**Arabidopsis thaliana At2g38710 (Uncharacterized protein At2g38710)**

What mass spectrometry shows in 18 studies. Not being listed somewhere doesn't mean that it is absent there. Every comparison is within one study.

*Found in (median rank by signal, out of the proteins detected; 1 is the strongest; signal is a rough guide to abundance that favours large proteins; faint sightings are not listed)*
* seed — rank 1200 of 7800 (1 study)
* root — rank 1800 of 6600 (5 studies, 1100 to 2900)
* seedling — rank 2200 of 5400 (6 studies, 560 to 3800)
* whole plant — rank 2800 of 7700 (2 studies, 2300 to 3300)
* shoot — rank 2400 of 5300 (2 studies, 1800 to 3100)
* cell suspension culture — rank 2700 of 4800 (1 study)

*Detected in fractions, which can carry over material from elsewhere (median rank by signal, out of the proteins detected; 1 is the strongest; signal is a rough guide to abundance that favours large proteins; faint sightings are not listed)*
* seed, monosomes — rank 1700 of 6300 (1 study)

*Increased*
* Arabidopsis thaliana Col-0 plants; nitrogen starvation vs control with nitrogen: 2.1× (n=4)
* Arabidopsis thaliana plants; nitrogen starvation vs control with nitrogen, in atg5 knockout: 2.6× (n=4)
* Arabidopsis thaliana plants; nitrogen starvation vs control with nitrogen, in atg7 knockout: 2.8× (n=4)
* Arabidopsis thaliana plants; nitrogen starvation vs control with nitrogen, in atg8 nine-gene mutant: 2.6× (n=4)

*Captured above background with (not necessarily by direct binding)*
* anti-FLAG pull-downs from roots of Arabidopsis thaliana fei1fei2 seedlings; FLAG-tagged wild-type HSP70-1 pull-down vs untagged control: 2.1× (n=6)
* streptavidin pull-downs of biotinylated proteins from 4-day-old Arabidopsis thaliana seedlings; PNET1-TurboID pull-down vs wild type: quantified only in PNET1-TurboID (n=2)